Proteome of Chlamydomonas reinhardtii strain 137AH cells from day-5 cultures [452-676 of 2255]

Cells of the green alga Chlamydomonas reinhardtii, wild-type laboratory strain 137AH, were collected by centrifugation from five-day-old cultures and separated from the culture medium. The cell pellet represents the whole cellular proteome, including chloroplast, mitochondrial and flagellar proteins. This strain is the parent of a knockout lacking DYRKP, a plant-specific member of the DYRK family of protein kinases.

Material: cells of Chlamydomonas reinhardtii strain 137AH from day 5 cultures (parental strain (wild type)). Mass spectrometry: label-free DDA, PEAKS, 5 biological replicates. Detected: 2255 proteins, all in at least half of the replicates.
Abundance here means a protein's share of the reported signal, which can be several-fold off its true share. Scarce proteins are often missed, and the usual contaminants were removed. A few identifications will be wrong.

- Cre10.g459200.t1.2	0.047%
- CHLRE_03g158750v5 (RNA helicase)	0.047%
- CHLRE_02g101400v5 (Clathrin heavy chain)	0.046%
- CHLRE_12g526800v5 (6-phosphogluconate dehydrogenase, decarboxylating)	0.046%
- CHLRE_04g217921v5 (Coatomer subunit beta)	0.046%
- CHLRE_06g293850v5 (Uncharacterized protein)	0.045%
- CHLRE_13g566650v5 (Long-chain-fatty-acid--CoA ligase)	0.045%
- CHLRE_07g314150v5 (Zeta-carotene desaturase)	0.045%
- CHLRE_12g489153v5 (60S ribosomal protein L31)	0.045%
- CHLRE_16g680700v5 (Uncharacterized protein)	0.045%
- CHLRE_10g434450v5 (Putative NADH:ubiquinone oxidoreductase 39 kDa subunit)	0.045%
- CHLRE_10g458550v5 (CR084 protein)	0.045%
- TRXH (Thioredoxin H-type)	0.045%
- CHLRE_08g365400v5 (50S ribosomal protein L31)	0.044%
- Cre06.g304500.t1.2	0.044%
- CHLRE_12g499800v5 (Uncharacterized protein)	0.044%
- CHLRE_06g285401v5 (Uncharacterized protein)	0.044%
- CHLRE_12g514750v5 (Citrate synthase)	0.044%
- CHLRE_12g486300v5 (Photosystem I reaction center subunit XI, chloroplastic)	0.044%
- CHLRE_06g300800v5 (Uncharacterized protein)	0.044%
- CHLRE_07g343700v5 (dihydrolipoyllysine-residue succinyltransferase)	0.043%
- Cre06.g251500.t1.2	0.043%
- CHLRE_01g006950v5 (Fructose-bisphosphate aldolase)	0.043%
- CHLRE_05g242000v5 (Mg-protoporphyrin IX chelatase)	0.043%
- CHLRE_01g042800v5 (Divinyl chlorophyllide a 8-vinyl-reductase, chloroplastic)	0.043%
- CHLRE_09g390615v5 (Fungal lipase-type domain-containing protein)	0.043%
- CHLRE_17g734548v5 (pyruvate, phosphate dikinase)	0.043%
- CHLRE_09g391023v5 (Serine/threonine-protein phosphatase)	0.043%
- CHLRE_03g189400v5 (serine--tRNA ligase)	0.042%
- CHLRE_08g358556v5 (Uncharacterized protein)	0.042%
- CHLRE_15g636050v5 (TPM domain-containing protein)	0.042%
- CHLRE_10g420700v5 (Uncharacterized protein)	0.042%
- CHLRE_12g507400v5 (Long-chain-fatty-acid--CoA ligase)	0.042%
- CHLRE_03g204601v5 (Adenosine kinase)	0.041%
- CHLRE_05g237400v5 (diaminopimelate epimerase)	0.041%
- CHLRE_07g349350v5 (Uncharacterized protein)	0.041%
- CHLRE_06g262700v5 (Cytochrome b-c1 complex subunit 7)	0.041%
- CHLRE_03g182150v5 (TPM domain-containing protein)	0.041%
- CHLRE_07g339700v5 (Uncharacterized protein)	0.04%
- CHLRE_09g405850v5 (NADH dehydrogenase subunit 7)	0.04%
- CHLRE_12g519350v5 (Prohibitin)	0.04%
- CHLRE_11g477850v5 (Uncharacterized protein)	0.04%
- CHLRE_07g336450v5 (Uncharacterized protein)	0.04%
- CHLRE_03g146167v5 (Uncharacterized protein)	0.039%
- CHLRE_10g443250v5 (T-complex protein 1 subunit gamma)	0.039%
- CHLRE_17g713200v5 (Uncharacterized protein)	0.039%
- CHLRE_06g279150v5 (aspartate--tRNA ligase)	0.039%
- CHLRE_12g528000v5 (CBS domain-containing protein)	0.039%
- CHLRE_09g406600v5 (Uncharacterized protein)	0.038%
- CHLRE_09g389430v5 (phenylalanine--tRNA ligase)	0.038%
- CHLRE_12g534700v5 (peptidylprolyl isomerase)	0.038%
- CHLRE_16g672750v5 (K Homology domain-containing protein)	0.038%
- CHLRE_06g284900v5 (Peptidyl-prolyl cis-trans isomerase)	0.038%
- CHLRE_02g088600v5 (ATP citrate synthase)	0.038%
- CHLRE_01g034400v5 (6-phosphogluconolactonase)	0.038%
- CHLRE_17g743897v5 (thioredoxin-dependent peroxiredoxin)	0.038%
- CHLRE_03g190500v5 (Glucosidase II subunit alpha)	0.038%
- CHLRE_12g517900v5 (Protein translocase subunit SecA)	0.038%
- CHLRE_12g489700v5 (ornithine carbamoyltransferase)	0.037%
- CHLRE_13g573250v5 (Uncharacterized protein)	0.037%
- CHLRE_18g749497v5 (phosphoribosylamine--glycine ligase)	0.037%
- CHLRE_02g111450v5 (Uncharacterized protein)	0.037%
- ARL3 (ADP-ribosylation factor-like protein 3)	0.037%
- CHLRE_04g214502v5 (UDP-glucose 4-epimerase)	0.037%
- CHLRE_06g278185v5 (UDP-glucose 6-dehydrogenase)	0.037%
- CHLRE_12g544114v5 (Peptidyl-prolyl cis-trans isomerase)	0.037%
- CHLRE_02g082250v5 (Homoserine kinase)	0.037%
- CHLRE_02g077100v5 (Glutamate--cysteine ligase)	0.037%
- CHLRE_02g108850v5 (Large ribosomal subunit protein bL17c)	0.037%
- CHLRE_12g515650v5 (Eukaryotic translation initiation factor 3 subunit K)	0.037%
- CHLRE_03g146247v5 (NADH dehydrogenase [ubiquinone] iron-sulfur protein 4, mitochondrial)	0.036%
- CHLRE_09g401886v5 (Cytochrome c peroxidase, mitochondrial)	0.036%
- CHLRE_03g197500v5 (EF-hand domain-containing protein)	0.036%
- CHLRE_03g203450v5 (40S ribosomal protein S21)	0.036%
- CHLRE_12g543350v5 (S-(hydroxymethyl)glutathione dehydrogenase)	0.036%
- CHLRE_12g498550v5 (Magnesium-protoporphyrin IX methyltransferase C-terminal domain-containing protein)	0.036%
- CHLRE_16g682725v5 (Uncharacterized protein)	0.036%
- PSAK (Photosystem I reaction center subunit psaK, chloroplastic)	0.036%
- CHLRE_12g537000v5 (Cupin 2 conserved barrel domain-containing protein)	0.036%
- CHLRE_11g478800v5 (Uncharacterized protein)	0.035%
- CHLRE_01g027800v5 (V-type proton ATPase subunit H)	0.035%
- CHLRE_13g592200v5 (glutamate synthase (NADH))	0.035%
- CHLRE_03g156050v5 (Ribosome-recycling factor, chloroplastic)	0.035%
- CHLRE_03g145747v5 (Chorismate synthase)	0.035%
- CHLRE_02g091100v5 (Ribosomal protein L15)	0.035%
- CHLRE_08g365692v5 (Uncharacterized protein)	0.035%
- CHLRE_01g001750v5 (peptidylprolyl isomerase)	0.035%
- Cre12.g546550.t1.1	0.035%
- CHLRE_02g083800v5 (NAD(P)-binding domain-containing protein)	0.035%
- CHLRE_06g254400v5 (fumarate hydratase)	0.035%
- CHLRE_02g110750v5 (Chlorophyll a-b binding protein, chloroplastic)	0.034%
- CHLRE_06g284750v5 (Tr-type G domain-containing protein)	0.034%
- CHLRE_04g223850v5 (RNA helicase)	0.034%
- CHLRE_14g614900v5 (glutamine--tRNA ligase)	0.034%
- CHLRE_01g004450v5 (Uncharacterized protein)	0.034%
- CHLRE_10g456050v5 (NAD(P)H dehydrogenase (quinone))	0.034%
- CHLRE_09g417200v5 (Uncharacterized protein)	0.034%
- CHLRE_11g467550v5 (Dihydroorotase, mitochondrial)	0.034%
- Cre02.g073550.t1.2	0.033%
- CHLRE_12g484000v5 (CoA carboxyltransferase N-terminal domain-containing protein)	0.033%
- CHLRE_03g182450v5 (Uncharacterized protein)	0.033%
- CHLRE_01g007700v5 (Cytosol aminopeptidase domain-containing protein)	0.033%
- CHLRE_02g143307v5 (Clp ATPase C-terminal domain-containing protein)	0.033%
- CHLRE_12g500950v5 (ATP-dependent Clp protease proteolytic subunit)	0.033%
- CHLRE_07g355600v5 (Thioredoxin reductase)	0.033%
- CHLRE_02g079700v5 (aspartate carbamoyltransferase)	0.033%
- CHLRE_03g208050v5 (3-hydroxyacyl-[acyl-carrier-protein] dehydratase)	0.033%
- petC (Cytochrome b6-f complex iron-sulfur subunit, chloroplastic)	0.033%
- CHLRE_06g279400v5 (Carboxypeptidase)	0.033%
- CHLRE_12g493250v5 (cGMP-dependent protein kinase)	0.033%
- CHLRE_16g694850v5 (Arginine biosynthesis bifunctional protein ArgJ, chloroplastic)	0.032%
- CHLRE_06g278221v5 (Uncharacterized protein)	0.032%
- Cre01.g051900.t1.2	0.032%
- CHLRE_01g055453v5 (ACT domain-containing protein)	0.032%
- CHLRE_10g462950v5 (Uncharacterized protein)	0.032%
- CHLRE_12g529950v5 (MI domain-containing protein)	0.032%
- CHLRE_02g088850v5 (6,7-dimethyl-8-ribityllumazine synthase)	0.032%
- CHLRE_11g467547v5 (glutamate--tRNA ligase)	0.032%
- CHLRE_12g490500v5 (Uncharacterized protein)	0.032%
- CHLRE_16g687300v5 (Uncharacterized protein)	0.032%
- Cre16.g691850.t1.2	0.031%
- CHLRE_06g298350v5 (Uncharacterized protein)	0.031%
- Cre15.g638500.t1.2	0.031%
- CHLRE_06g293582v5 (Leucine--tRNA ligase)	0.031%
- CHLRE_12g534450v5 (Uncharacterized protein)	0.031%
- CHLRE_13g584200v5 (Uncharacterized protein)	0.031%
- CHLRE_10g449550v5 (Glutaredoxin-dependent peroxiredoxin)	0.031%
- CHLRE_17g702200v5 (Uncharacterized protein)	0.031%
- CHLRE_01g014350v5 (Glutaredoxin-dependent peroxiredoxin)	0.031%
- CHLRE_03g145647v5 (Uncharacterized protein)	0.031%
- CHLRE_01g052100v5 (Large ribosomal subunit protein uL18c)	0.031%
- CHLRE_01g061077v5 (Uncharacterized protein)	0.031%
- CHLRE_10g439850v5 (Transmembrane 9 superfamily member)	0.031%
- CHLRE_02g095122v5 (peptidylprolyl isomerase)	0.031%
- CHLRE_06g280950v5 (Pyruvate kinase)	0.031%
- CHLRE_07g341550v5 (Uncharacterized protein)	0.03%
- CHLRE_01g023350v5 (Peptidase M3A/M3B catalytic domain-containing protein)	0.03%
- CHLRE_08g378050v5 (Mitochondrial NADH:ubiquinone oxidoreductase 16 kDa subunit)	0.03%
- CHLRE_07g313700v5 (glutamate--tRNA ligase)	0.03%
- CHLRE_05g246800v5 (GUN4-like domain-containing protein)	0.03%
- CHLRE_16g654500v5 (Eukaryotic translation initiation factor 3 subunit F)	0.03%
- Cre06.g252650.t1.2	0.03%
- CHLRE_10g441400v5 (Nop domain-containing protein)	0.03%
- Q39580 (Dynein 8 kDa light chain, flagellar outer arm)	0.03%
- CHLRE_07g328200v5 (PsbP C-terminal domain-containing protein)	0.03%
- CHLRE_03g156750v5 (T-complex protein 1 subunit epsilon)	0.03%
- CHLRE_01g000350v5 (FAD-binding FR-type domain-containing protein)	0.03%
- CHLRE_13g578150v5 (4-hydroxy-4-methyl-2-oxoglutarate aldolase)	0.03%
- CHLRE_02g088000v5 (Prohibitin)	0.029%
- CHLRE_16g679550v5 (Serpin domain-containing protein)	0.029%
- Cre07.g356350.t1.1	0.029%
- CHLRE_01g048150v5 (TNase-like domain-containing protein)	0.029%
- CHLRE_10g423650v5 (Large ribosomal subunit protein uL11c)	0.029%
- CHLRE_12g504200v5 (Uncharacterized protein)	0.029%
- CHLRE_09g396252v5 (glutathione-disulfide reductase)	0.029%
- CHLRE_12g542350v5 (UspA domain-containing protein)	0.029%
- CHLRE_03g173350v5 (CR074 protein)	0.029%
- CHLRE_07g335300v5 (3-oxoacyl-[acyl-carrier-protein] synthase)	0.029%
- CHLRE_02g116250v5 (GatB/YqeY domain-containing protein)	0.029%
- CHLRE_16g672800v5 (mannose-1-phosphate guanylyltransferase)	0.029%
- CHLRE_17g696250v5 (MI domain-containing protein)	0.029%
- CHLRE_09g394200v5 (FAS1 domain-containing protein)	0.029%
- CHLRE_06g269450v5 (Eukaryotic translation initiation factor 3 subunit G)	0.029%
- CHLRE_03g181300v5 (3-phosphoshikimate 1-carboxyvinyltransferase)	0.029%
- CHLRE_05g233950v5 (Cyanobacterial aminoacyl-tRNA synthetase CAAD domain-containing protein)	0.029%
- CHLRE_17g722750v5 (Uncharacterized protein)	0.028%
- CHLRE_03g199647v5 (RNA helicase)	0.028%
- Cre09.g393150.t1.2	0.028%
- RBCS2 (Ribulose bisphosphate carboxylase small subunit, chloroplastic 2)	0.028%
- CHLRE_13g588100v5 (Peptidyl-prolyl cis-trans isomerase)	0.028%
- CHLRE_12g551950v5 (Protein LHCP TRANSLOCATION DEFECT)	0.028%
- CHLRE_01g005150v5 (Aminotransferase class V domain-containing protein)	0.028%
- Cre01.g049950.t1.1	0.028%
- CHLRE_11g467668v5 (NADH dehydrogenase [ubiquinone] 1 beta subcomplex subunit 9)	0.028%
- CHLRE_17g723650v5 (acetyl-CoA C-acyltransferase)	0.028%
- CHLRE_02g142800v5 (Uncharacterized protein)	0.028%
- CHLRE_12g530650v5 (Glutamine synthetase)	0.028%
- CHLRE_12g520600v5 (Uncharacterized protein)	0.028%
- CHLRE_02g108450v5 (Uncharacterized protein)	0.028%
- CHLRE_09g409350v5 (Uncharacterized protein)	0.028%
- IFT27 (Intraflagellar transport protein 27)	0.028%
- CHLRE_09g394550v5 (ribose-phosphate diphosphokinase)	0.027%
- CHLRE_08g366400v5 (Ubiquitin receptor RAD23)	0.027%
- CHLRE_06g304350v5 (Uncharacterized protein)	0.027%
- CHLRE_03g168450v5 (CCT-theta)	0.027%
- CHLRE_02g077350v5 (Histidinol dehydrogenase, chloroplastic)	0.027%
- CHLRE_16g651750v5 (isoleucine--tRNA ligase)	0.027%
- CHLRE_13g603900v5 (phenylalanine--tRNA ligase)	0.027%
- CHLRE_10g441200v5 (HTH La-type RNA-binding domain-containing protein)	0.027%
- CHLRE_17g701500v5 (DnaJ-like protein)	0.027%
- CHLRE_02g143000v5 (Glycerol-3-phosphate acyltransferase, chloroplastic)	0.027%
- CHLRE_06g308450v5 (Uncharacterized protein)	0.027%
- CHLRE_13g602350v5 (indole-3-glycerol-phosphate synthase)	0.026%
- CHLRE_07g337650v5 (Pyruvate dehydrogenase E1 component subunit alpha)	0.026%
- CHLRE_06g261800v5 (Uncharacterized protein)	0.026%
- CHLRE_06g307450v5 (Splicing factor 3A subunit 1)	0.026%, seen in 4 of 5
- CHLRE_08g358540v5 (YdbS-like PH domain-containing protein)	0.026%
- CHLRE_16g655150v5 (Uncharacterized protein)	0.026%
- CHLRE_05g242400v5 (Uncharacterized protein)	0.026%
- CHLRE_06g306601v5 (anthranilate synthase)	0.026%
- CHLRE_09g394450v5 (RanBD1 domain-containing protein)	0.026%
- CHLRE_03g146527v5 (glutamate-5-semialdehyde dehydrogenase)	0.026%
- CHLRE_09g410600v5 (protein-serine/threonine phosphatase)	0.026%
- CHLRE_11g468550v5 (V-type proton ATPase subunit G)	0.026%
- CHLRE_03g168700v5 (Phosphoglycolate phosphatase)	0.025%
- CHLRE_08g368900v5 (Alanine--tRNA ligase)	0.025%
- CHLRE_09g393765v5 (LysM domain-containing protein)	0.025%
- CHLRE_06g262100v5 (glutathione-disulfide reductase)	0.025%
- CHLRE_15g635067v5 (PBP domain-containing protein)	0.025%
- GPX5 (Glutathione peroxidase-like peroxiredoxin GPX5)	0.025%
- P05434 (Caltractin)	0.025%
- CHLRE_16g688050v5 (Uncharacterized protein)	0.025%
- CHLRE_17g721700v5 (Uncharacterized protein)	0.025%
- CHLRE_11g481126v5 (Oxidoreductase FAD/NAD(P)-binding domain-containing protein)	0.025%
- CHLRE_11g468300v5 (Uncharacterized protein)	0.025%
- Cre09.g415850.t1.2	0.025%
- CHLRE_10g440450v5 (Photosystem II reaction center Psb28 protein)	0.025%
- CHLRE_03g165700v5 (pyruvate decarboxylase)	0.025%
- Cre13.g605150.t1.2	0.025%
- CHLRE_10g447100v5 (Mitochondrial glycoprotein)	0.024%
- CHLRE_16g651923v5 (prolycopene isomerase)	0.024%
- CHLRE_01g047800v5 (Uncharacterized protein)	0.024%
- CHLRE_17g734900v5 (Carboxypeptidase)	0.024%
- CHLRE_01g026550v5 (T-complex protein 1 subunit eta)	0.024%
- CHLRE_07g325734v5 (Nucleoside diphosphate kinase)	0.024%